**Mvb12a, Multivesicular body subunit 12A in Rattus norvegicus [Q6P777]**

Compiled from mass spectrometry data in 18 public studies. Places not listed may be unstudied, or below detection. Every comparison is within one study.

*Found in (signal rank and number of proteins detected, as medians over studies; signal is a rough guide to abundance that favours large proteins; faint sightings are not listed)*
- urine | #1100 of 1900 (1 study)
- INS-1E cells | #2600 of 10000 (1 study)
- submandibular gland | #2100 of 4700 (1 study)
- Sertoli cells | #2000 of 4400 (1 study)
- prostate | #2200 of 3900 (1 study)
- cardiomyocytes | #2800 of 5500 (1 study)
- cultured neuronal cells | #3000 of 6300 (1 study)
- INS-1 cells | #2700 of 5000 (1 study)
- glomerulus | #3300 of 6200 (1 study)
- neurointermediate lobe of pituitary | #3900 of 7400 (2 studies, 3400 to 4300)
- bone marrow mesenchymal stromal cells | #4100 of 7300 (1 study)
- liver | #3700 of 5900 (2 studies, 3200 to 4100)
- trigeminal ganglion | #3400 of 4800 (1 study)
- spinal cord | #3800 of 6000 (2 studies, 3300 to 4300)

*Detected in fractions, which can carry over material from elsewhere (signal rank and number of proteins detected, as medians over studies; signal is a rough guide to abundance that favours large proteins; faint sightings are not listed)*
- INS-1E cells, cytoplasm | #1400 of 6800 (1 study)

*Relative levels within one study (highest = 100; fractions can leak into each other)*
- fractions of INS-1E cells: cytoplasm 100, whole 39, membranes 8, nucleus 5

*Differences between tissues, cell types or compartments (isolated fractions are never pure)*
- cytoplasm vs total lysate [Rattus norvegicus INS-1E cells]: 1.9x higher (n=3)
- membrane fraction vs total lysate [Rattus norvegicus INS-1E cells]: 6.1x lower (n=3)
- nucleus vs total lysate [Rattus norvegicus INS-1E cells]: 7.2x lower (n=3)
- tubules vs glomeruli, after ex vivo perifusion [Rattus norvegicus]: quantified only in glomeruli (n=3)

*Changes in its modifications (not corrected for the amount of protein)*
- S168 phosphorylation (Q6P777): DNP vs untreated [differentiated rat L6 myotubes]: 4.3x lower (n=4)
- S168 phosphorylation (Q6P777): aripiprazole vs untreated [differentiated rat L6 myotubes]: 2.6x lower (n=4)